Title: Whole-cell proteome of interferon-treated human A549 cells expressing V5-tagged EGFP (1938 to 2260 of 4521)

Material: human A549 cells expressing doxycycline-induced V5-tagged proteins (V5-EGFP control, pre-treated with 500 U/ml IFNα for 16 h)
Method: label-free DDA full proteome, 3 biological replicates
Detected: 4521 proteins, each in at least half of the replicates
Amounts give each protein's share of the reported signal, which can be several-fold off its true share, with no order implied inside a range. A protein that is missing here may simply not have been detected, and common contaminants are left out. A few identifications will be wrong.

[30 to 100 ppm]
AATF
ABCC2
ABCC3
ACBD5
ADI1
AIFM2
ANKFY1
ANKHD1
AP3D1
AP3S1
ARFIP1
ARL1
ARMT1
ASAH1
ATL2
ATP5MF
ATP6V0D1
ATP6V1C1
ATP6V1G1
B4GALT4
B4GALT5
BAZ1B
BCL2L13
BPNT1
BRK1
C11orf54
C11orf98
C8orf33
CARM1
CCDC51
CCNB1
CCNT1
CD2AP
CD46
CDH1
CDK2
CEMIP2
CHLSN
CIAO2B
CISD2
CKS1B
CLNS1A
COMMD8
COPS4
COPS7A
COX20
COX7A2L
CRKL
CRTAP
CSNK1A1
CSNK2A2
CSTF2
CTNNBL1
DAG1
DDX27
DDX47
DERA
DFFA
DHCR7
DKK1
DNAJC11
DOCK10
DUSP23
DYNLT1
EDC4
EEA1
EFL1
EHD4
EIF1AD
EIF2B2
EMC1
EMG1
EPB41L2
EPDR1
EPN1
ERGIC3
ERMP1
EXOSC10
EXOSC3
EXOSC4
EXOSC7
FADD
FAM136A
FKBP11
FLYWCH2
FTH1
GAA
GABARAP
GEMIN5
GGH
GGT1
GMDS
GMPPA
GNE
GNPNAT1
GPC1
GRAMD1A
GSK3A
GTF2E2
GYG1
HCCS
HDDC2
HDHD5
HEATR1
HGD
HGH1
HIBCH
HRAS
HSD17B11
IAH1
IDH3G
INTS13
IPO11
IRF3
ITGB4
ITGB5
ITPR3
JAGN1
KIF4A
KPNA3
KRR1
LACTB
LAMB1
LAMTOR3
LAS1L
LIG1
LRPAP1
LSM6
MAFG
MAGT1
MAP2K4
MBOAT7
MCMBP
MCU
MEPCE
METTL15
MFSD10
MIEN1
MOB4
MOGS
MRE11
MRPL11
MRPL13
MRPL14
MRPL24
MRPL27
MRPL3
MRPL37
MRPL38
MRPL39
MRPL43
MRPL47
MRPL50
MRPL57
MRPS12
MRPS14
MRPS16
MRPS2
MRPS25
MXRA7
MYADM
MYCBP
MYO1E
NAE1
NCAPG
NCAPH
NCSTN
NDRG3
NDUFA12
NDUFB7
NDUFC2/NDUFC2-KCTD14
NFS1
NLRP2
NOL6
NOL7
NOP16
NOSIP
NRDC
NSA2
NUBP1
NUDCD1
NUDCD2
NUDT1
NUP107
NUP133
NUP205
NUP214
NUP54
NUP88
NXN
OASL
OGT
OXA1L
P4HA1
PARN
PARP14
PARVA
PATL1
PC
PCK2
PDCL3
PDS5A
PITPNB
PLAA
PLSCR1
PLXNB2
PML
PMPCB
PNO1
POLA2
POLR1E
POLR1G
POLR2I
POMP
PPP2CB
PPP2R5E
PPP3R1
PPP6R1
PPP6R3
PRKACA
PRPF3
PRPF31
PTBP3
PTCD3
PTGES2
PWP1
PWP2
PXN
PYCR3
PYGL
QTRT2
RAB13
RAB3GAP1
RAE1
RALA
RALB
RAVER1
RBM10
RBM28
RBMS2
RBX1
RFC5
RIDA
RPA2
RPAP3
RPP30
RRP1
RRP12
RRP1B
RRP7A
SAFB2
SART1
SART3
SCAMP2
SCARB1
SCD
SCFD1
SEC16A
SEC63
SFXN3
SH3GL1
SH3GLB2
SLC16A1
SLC27A2
SLC29A1
SLC30A1
SLC35A4
SLC4A2
SMARCC1
SNX2
SNX27
SOAT1
SPECC1
SRP19
SRSF11
STRBP
STX5
SUMF2
SUPT6H
SYNM
TBCD
TBCE
TBL1XR1
TERF2IP
THOC3
TIMELESS
TIMM13
TIMM8B
TMA16
TMEM11
TMTC3
TOLLIP
TOMM6
TPD52L1
TPP1
TPX2
TRIP13
UBA5
UBE2E1
UBE2O
UBQLN2
UFC1
UHRF1
UNC93B1
UPF1
UROD
USP9X
UTP14A
UTP18
UTP20
UTP3
VKORC1L1
VTA1
WDR36
WDR5
WDR77
WDR82
WNK1
XPO7
YTHDF2
YY1
ZC3H14
ZNF326